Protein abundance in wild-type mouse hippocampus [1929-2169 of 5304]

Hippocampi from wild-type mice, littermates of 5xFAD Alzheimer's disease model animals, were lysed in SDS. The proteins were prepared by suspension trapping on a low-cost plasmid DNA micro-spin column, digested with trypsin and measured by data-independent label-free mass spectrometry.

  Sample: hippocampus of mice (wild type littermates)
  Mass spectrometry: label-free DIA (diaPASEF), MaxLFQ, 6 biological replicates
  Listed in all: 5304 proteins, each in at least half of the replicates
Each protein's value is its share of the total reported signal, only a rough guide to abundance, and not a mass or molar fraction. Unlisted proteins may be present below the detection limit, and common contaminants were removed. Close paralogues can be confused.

  Ftl1 (Ferritin light chain 1) | 68 ppm
  Bles03 (UPF0696 protein C11orf68 homolog) | 68 ppm
  Slc9a1 (Sodium/hydrogen exchanger 1) | 68 ppm
  Snap29 (Synaptosomal-associated protein 29) | 68 ppm
  Ksr1 (Kinase suppressor of Ras 1) | 68 ppm
  Glg1 (Golgi apparatus protein 1) | 68 ppm
  Traf3 (TNF receptor-associated factor 3) | 67 ppm
  Psmd9 (26S proteasome non-ATPase regulatory subunit 9) | 67 ppm
  Psmd8 (26S proteasome non-ATPase regulatory subunit 8) | 67 ppm
  Rftn2 (Raftlin-2) | 67 ppm
  Fxyd7 (FXYD domain-containing ion transport regulator 7) | 67 ppm
  Hsd11b1 (11-beta-hydroxysteroid dehydrogenase 1) | 67 ppm
  Mpp3 (MAGUK p55 subfamily member 3) | 67 ppm
  Il1rap (Interleukin-1 receptor accessory protein) | 67 ppm
  Kcnj6 (G protein-activated inward rectifier potassium channel 2) | 67 ppm
  Kcnab1 (Voltage-gated potassium channel subunit beta-1) | 67 ppm
  Pafah1b3 (Platelet-activating factor acetylhydrolase IB subunit alpha1) | 67 ppm
  Rab9a (Ras-related protein Rab-9A) | 67 ppm
  Prpsap2 (Phosphoribosyl pyrophosphate synthase-associated protein 2) | 67 ppm
  Arhgef6 (Rho guanine nucleotide exchange factor 6) | 67 ppm
  Entpd1 (Ectonucleoside triphosphate diphosphohydrolase 1) | 67 ppm
  Gaa (Lysosomal alpha-glucosidase) | 67 ppm
  Osbpl1a (Oxysterol-binding protein-related protein 1) | 67 ppm
  Atp9a (Probable phospholipid-transporting ATPase IIA) | 67 ppm
  Eif3k (Eukaryotic translation initiation factor 3 subunit K) | 66 ppm
  Abracl (Costars family protein ABRACL) | 66 ppm
  Uba5 (Ubiquitin-like modifier-activating enzyme 5) | 66 ppm
  Carmil2 (Capping protein, Arp2/3 and myosin-I linker protein 2) | 66 ppm
  Tmed4 (Transmembrane emp24 domain-containing protein 4) | 66 ppm
  Plxna2 (Plexin-A2) | 66 ppm
  Gabra3 (Gamma-aminobutyric acid receptor subunit alpha-3) | 66 ppm
  Agpat3 (1-acyl-sn-glycerol-3-phosphate acyltransferase gamma) | 66 ppm
  Enpp6 (Glycerophosphocholine cholinephosphodiesterase ENPP6) | 66 ppm
  Fam171b (Protein FAM171B) | 65 ppm
  Cstb (Cystatin-B) | 65 ppm
  Mrpl47 (Large ribosomal subunit protein uL29m) | 65 ppm
  Hnrnpc (Heterogeneous nuclear ribonucleoproteins C1/C2) | 65 ppm
  Akap7 (A-kinase anchor protein 7 isoform gamma) | 65 ppm
  Lmtk3 (Serine/threonine-protein kinase LMTK3) | 65 ppm
  Adap1 (ArfGAP with dual PH domains 1) | 65 ppm
  Vat1l (Synaptic vesicle membrane protein VAT-1 homolog-like) | 65 ppm
  Cuta (Protein CutA) | 65 ppm
  Pgrmc2 (Membrane-associated progesterone receptor component 2) | 65 ppm
  Sez6l (Seizure 6-like protein) | 65 ppm
  Irgq (Immunity-related GTPase family Q protein) | 65 ppm
  Cyria (CYFIP-related Rac1 interactor A) | 65 ppm
  Slc39a10 (Zinc transporter ZIP10) | 65 ppm
  Dap3 (Small ribosomal subunit protein mS29) | 65 ppm
  Nampt (Nicotinamide phosphoribosyltransferase) | 65 ppm
  Gsr (Glutathione reductase, mitochondrial) | 65 ppm
  Stam (Signal transducing adapter molecule 1) | 65 ppm
  Faim2 (Protein lifeguard 2) | 65 ppm
  Fbxo41 (F-box only protein 41) | 65 ppm
  Scarb2 (Lysosome membrane protein 2) | 64 ppm
  Chid1 (Chitinase domain-containing protein 1) | 64 ppm
  Tceal5 (Transcription elongation factor A protein-like 5) | 64 ppm
  Uso1 (General vesicular transport factor p115) | 64 ppm
  Fdx2 (Ferredoxin-2, mitochondrial) | 64 ppm
  Lamp5 (Lysosome-associated membrane glycoprotein 5) | 64 ppm
  Clmn (Calmin) | 64 ppm
  Mrpl37 (Large ribosomal subunit protein mL37) | 64 ppm
  Gjb6 (Gap junction beta-6 protein) | 64 ppm
  Sorbs1 (Sorbin and SH3 domain-containing protein 1) | 64 ppm
  Sec23a (Protein transport protein Sec23A) | 64 ppm
  Gmps (GMP synthase [glutamine-hydrolyzing]) | 64 ppm
  Adgra1 (Adhesion G protein-coupled receptor A1) | 64 ppm
  Ethe1 (Persulfide dioxygenase ETHE1, mitochondrial) | 64 ppm
  Dnajb11 (DnaJ homolog subfamily B member 11) | 64 ppm
  Cit (Citron Rho-interacting kinase) | 64 ppm
  Coq8a (Atypical kinase COQ8A, mitochondrial) | 63 ppm
  Farsa (Phenylalanine--tRNA ligase alpha subunit) | 63 ppm
  Ace (Angiotensin-converting enzyme) | 63 ppm
  Stim2 (Stromal interaction molecule 2) | 63 ppm
  Cops8 (COP9 signalosome complex subunit 8) | 63 ppm
  Eif4e (Eukaryotic translation initiation factor 4E) | 63 ppm
  Cse1l (Exportin-2) | 63 ppm
  Ppm1a (Protein phosphatase 1A) | 63 ppm
  Capn2 (Calpain-2 catalytic subunit) | 63 ppm
  Cpox (Oxygen-dependent coproporphyrinogen-III oxidase, mitochondrial) | 63 ppm
  Coa6 (Cytochrome c oxidase assembly factor 6 homolog) | 63 ppm
  Emc2 (ER membrane protein complex subunit 2) | 63 ppm
  Sh3glb1 (Endophilin-B1) | 63 ppm
  Xpnpep1 (Xaa-Pro aminopeptidase 1) | 63 ppm
  Cul2 (Cullin-2) | 63 ppm
  Atat1 (Alpha-tubulin N-acetyltransferase 1) | 63 ppm
  Coro7 (Coronin-7) | 63 ppm
  Fhl1 (Four and a half LIM domains protein 1) | 63 ppm
  Gucy1b1 (Guanylate cyclase soluble subunit beta-1) | 63 ppm
  Them6 (Protein THEM6) | 63 ppm
  Oga (Protein O-GlcNAcase) | 63 ppm
  Ptprn2 (Receptor-type tyrosine-protein phosphatase N2) | 62 ppm
  Mpst (3-mercaptopyruvate sulfurtransferase) | 62 ppm
  Tbc1d24 (TBC1 domain family member 24) | 62 ppm
  Sub1 (Activated RNA polymerase II transcriptional coactivator p15) | 62 ppm
  Adcy5 (Adenylate cyclase type 5) | 62 ppm
  Tusc3 (Dolichyl-diphosphooligosaccharide--protein glycosyltransferase subunit TUSC3) | 62 ppm
  Map7d1 (MAP7 domain-containing protein 1) | 62 ppm
  Elavl1 (ELAV-like protein 1) | 62 ppm
  Stub1 (E3 ubiquitin-protein ligase CHIP) | 62 ppm
  Eif3e (Eukaryotic translation initiation factor 3 subunit E) | 62 ppm
  Asap1 (Arf-GAP with SH3 domain, ANK repeat and PH domain-containing protein 1) | 62 ppm
  Prps1 (Ribose-phosphate pyrophosphokinase 1) | 62 ppm
  Pak2 (Serine/threonine-protein kinase PAK 2) | 62 ppm
  Slc30a9 (Proton-coupled zinc antiporter SLC30A9, mitochondrial) | 62 ppm
  Nsdhl (Sterol-4-alpha-carboxylate 3-dehydrogenase, decarboxylating) | 62 ppm
  Strap (Serine-threonine kinase receptor-associated protein) | 62 ppm
  Pnpla8 (Calcium-independent phospholipase A2-gamma) | 62 ppm
  Xpo1 (Exportin-1) | 62 ppm
  Bola2 (BolA-like protein 2) | 62 ppm
  Gfm1 (Elongation factor G, mitochondrial) | 62 ppm
  Ggct (Gamma-glutamylcyclotransferase) | 62 ppm
  Taok1 (Serine/threonine-protein kinase TAO1) | 62 ppm
  Pam (Peptidyl-glycine alpha-amidating monooxygenase) | 62 ppm
  Scg5 (Neuroendocrine protein 7B2) | 62 ppm
  Celsr2 (Cadherin EGF LAG seven-pass G-type receptor 2) | 61 ppm
  Mrps23 (Small ribosomal subunit protein mS23) | 61 ppm
  Ermp1 (Endoplasmic reticulum metallopeptidase 1) | 61 ppm
  Exoc2 (Exocyst complex component 2) | 61 ppm
  Sorcs2 (VPS10 domain-containing receptor SorCS2) | 61 ppm
  Adam10 (Disintegrin and metalloproteinase domain-containing protein 10) | 61 ppm
  Rapgef5 (Rap guanine nucleotide exchange factor 5) | 61 ppm
  Hapln4 (Hyaluronan and proteoglycan link protein 4) | 61 ppm
  Vim (Vimentin) | 61 ppm
  Lnpep (Leucyl-cystinyl aminopeptidase) | 61 ppm
  Dnm2 (Dynamin-2) | 61 ppm
  Borcs5 (BLOC-1-related complex subunit 5) | 61 ppm
  Vamp7 (Vesicle-associated membrane protein 7) | 61 ppm
  Chmp3 (Charged multivesicular body protein 3) | 61 ppm
  Crat (Carnitine O-acetyltransferase) | 60 ppm
  Hnrnpl (Heterogeneous nuclear ribonucleoprotein L) | 60 ppm
  Sh3gl3 (Endophilin-A3) | 60 ppm
  Me2 (NAD-dependent malic enzyme, mitochondrial) | 60 ppm
  Eea1 (Early endosome antigen 1) | 60 ppm
  Aco1 (Cytoplasmic aconitate hydratase) | 60 ppm
  Rp2 (Protein XRP2) | 60 ppm
  Bckdha (2-oxoisovalerate dehydrogenase subunit alpha, mitochondrial) | 60 ppm
  Kpna6 (Importin subunit alpha-7) | 60 ppm
  Dcakd (Dephospho-CoA kinase domain-containing protein) | 60 ppm
  Qki (KH domain-containing RNA-binding protein QKI) | 60 ppm
  Gatd1 (Glutamine amidotransferase-like class 1 domain-containing protein 1) | 60 ppm
  Vmp1 (Vacuole membrane protein 1) | 60 ppm
  Cadps2 (Calcium-dependent secretion activator 2) | 60 ppm
  Txndc12 (Thioredoxin domain-containing protein 12) | 60 ppm
  Tbc1d17 (TBC1 domain family member 17) | 60 ppm
  Slc6a9 (Sodium- and chloride-dependent glycine transporter 1) | 60 ppm
  Clvs1 (Clavesin-1) | 60 ppm
  Suclg2 (Succinate--CoA ligase [GDP-forming] subunit beta, mitochondrial) | 60 ppm
  Mlc1 (Membrane protein MLC1) | 60 ppm
  Tsr2 (Pre-rRNA-processing protein TSR2 homolog) | 60 ppm
  Ttyh3 (Protein tweety homolog 3) | 59 ppm
  Cldnd1 (Claudin domain-containing protein 1) | 59 ppm
  Osbp2 (Oxysterol-binding protein 2) | 59 ppm
  MGI:1920717 (Mitochondrial protein C2orf69 homolog) | 59 ppm
  Pgls (6-phosphogluconolactonase) | 59 ppm
  Lman1 (Protein ERGIC-53) | 59 ppm
  Erc1 (ELKS/Rab6-interacting/CAST family member 1) | 59 ppm
  Nrp2 (Neuropilin-2) | 59 ppm
  Mcur1 (Mitochondrial calcium uniporter regulator 1) | 59 ppm
  Bag5 (BAG family molecular chaperone regulator 5) | 59 ppm
  Acsl3 (Fatty acid CoA ligase Acsl3) | 59 ppm
  Mogs (Mannosyl-oligosaccharide glucosidase) | 59 ppm
  Magi2 (Membrane-associated guanylate kinase, WW and PDZ domain-containing protein 2) | 59 ppm
  Pcbd2 (Pterin-4-alpha-carbinolamine dehydratase 2) | 59 ppm
  Agfg1 (Arf-GAP domain and FG repeat-containing protein 1) | 59 ppm
  Rnf14 (E3 ubiquitin-protein ligase RNF14) | 59 ppm
  Stx16 (Syntaxin-16) | 59 ppm
  Lman2 (Vesicular integral-membrane protein VIP36) | 59 ppm
  Arpp19 (cAMP-regulated phosphoprotein 19) | 59 ppm
  Cmpk2 (UMP-CMP kinase 2, mitochondrial) | 59 ppm
  Neo1 (Neogenin) | 59 ppm
  Dtymk (Thymidylate kinase) | 59 ppm
  Phpt1 (14 kDa phosphohistidine phosphatase) | 59 ppm
  Cpne5 (Copine-5) | 59 ppm
  Agpat4 (1-acyl-sn-glycerol-3-phosphate acyltransferase delta) | 59 ppm
  Snx5 (Sorting nexin-5) | 58 ppm
  Sec61a1 (Protein transport protein Sec61 subunit alpha isoform 1) | 58 ppm
  Gltp (Glycolipid transfer protein) | 58 ppm
  Tom1 (Target of Myb1 membrane trafficking protein) | 58 ppm
  Sco1 (Protein SCO1 homolog, mitochondrial) | 58 ppm
  Bcas3 (BCAS3 microtubule associated cell migration factor) | 58 ppm
  Nf1 (Neurofibromin) | 58 ppm
  Rbbp9 (Serine hydrolase RBBP9) | 58 ppm
  Dusp3 (Dual specificity protein phosphatase 3) | 58 ppm
  Hax1 (HCLS1-associated protein X-1) | 58 ppm
  Spag9 (C-Jun-amino-terminal kinase-interacting protein 4) | 58 ppm
  Mesd (LRP chaperone MESD) | 58 ppm
  Stt3b (Dolichyl-diphosphooligosaccharide--protein glycosyltransferase subunit STT3B) | 58 ppm
  Cntn2 (Contactin-2) | 58 ppm
  Trappc4 (Trafficking protein particle complex subunit 4) | 58 ppm
  Pnpo (Pyridoxine-5'-phosphate oxidase) | 58 ppm
  Dock10 (Dedicator of cytokinesis protein 10) | 58 ppm
  Upf2 (Regulator of nonsense transcripts 2) | 58 ppm
  Adcyap1r1 (Pituitary adenylate cyclase-activating polypeptide type I receptor) | 57 ppm
  Chordc1 (Cysteine and histidine-rich domain-containing protein 1) | 57 ppm
  Dgki (Diacylglycerol kinase iota) | 57 ppm
  Clcn4 (H(+)/Cl(-) exchange transporter 4) | 57 ppm
  Slc25a33 (Solute carrier family 25 member 33) | 57 ppm
  Psmb7 (Proteasome subunit beta type-7) | 57 ppm
  Rars1 (Arginine--tRNA ligase, cytoplasmic) | 57 ppm
  Ptprj (Receptor-type tyrosine-protein phosphatase eta) | 57 ppm
  Acss2 (Acetyl-coenzyme A synthetase, cytoplasmic) | 57 ppm
  Nsmf (NMDA receptor synaptonuclear signaling and neuronal migration factor) | 57 ppm
  Sbds (Ribosome maturation protein SBDS) | 57 ppm
  Myh14 (Myosin-14) | 57 ppm
  Ufd1 (Ubiquitin recognition factor in ER-associated degradation protein 1) | 57 ppm
  Plbd2 (Putative phospholipase B-like 2) | 57 ppm
  Tiprl (TIP41-like protein) | 57 ppm
  Vwa5a (von Willebrand factor A domain-containing protein 5A) | 57 ppm
  Gde1 (Glycerophosphodiester phosphodiesterase 1) | 57 ppm
  Jak1 (Tyrosine-protein kinase JAK1) | 57 ppm
  Gclm (Glutamate--cysteine ligase regulatory subunit) | 57 ppm
  Pmm1 (Phosphomannomutase 1) | 57 ppm
  Ryr3 (Ryanodine receptor 3) | 57 ppm
  Igsf21 (Immunoglobulin superfamily member 21) | 57 ppm
  Rab24 (Ras-related protein Rab-24) | 57 ppm
  Tmed2 (Transmembrane emp24 domain-containing protein 2) | 57 ppm
  Sarm1 (NAD(+) hydrolase SARM1) | 56 ppm
  Clstn1 (Calsyntenin-1) | 56 ppm
  Strip1 (Striatin-interacting protein 1) | 56 ppm
  Tbl2 (Transducin beta-like protein 2) | 56 ppm
  Dnajc19 (Mitochondrial import inner membrane translocase subunit TIM14) | 56 ppm
  Itgb8 (Integrin beta-8) | 56 ppm
  Rnf126 (E3 ubiquitin-protein ligase RNF126) | 56 ppm
  Fsd1 (Fibronectin type III and SPRY domain-containing protein 1) | 56 ppm
  Ube2o ((E3-independent) E2 ubiquitin-conjugating enzyme UBE2O) | 56 ppm
  Coq3 (Ubiquinone biosynthesis O-methyltransferase, mitochondrial) | 56 ppm
  Clint1 (Clathrin interactor 1) | 56 ppm
  Mobp (Myelin-associated oligodendrocyte basic protein) | 56 ppm
  Clcn6 (H(+)/Cl(-) exchange transporter 6) | 56 ppm
  Prep (Prolyl endopeptidase) | 56 ppm
  Agl (Amylo-1,6-glucosidase, 4-alpha-glucanotransferase) | 56 ppm
  Map3k5 (Mitogen-activated protein kinase kinase kinase 5) | 56 ppm
  Khsrp (Far upstream element-binding protein 2) | 56 ppm
  Gstm7 (Glutathione S-transferase Mu 7) | 56 ppm
  Nono (Non-POU domain-containing octamer-binding protein) | 56 ppm
  Sorbs2 (Sorbin and SH3 domain-containing protein 2) | 56 ppm
  Psmc4 (26S proteasome regulatory subunit 6B) | 56 ppm
  Pfdn1 (Prefoldin subunit 1) | 55 ppm
  Pmpcb (Mitochondrial-processing peptidase subunit beta) | 55 ppm
  Mtfr1l (Mitochondrial fission regulator 1-like) | 55 ppm
  Cdc42bpa (Serine/threonine-protein kinase MRCK alpha) | 55 ppm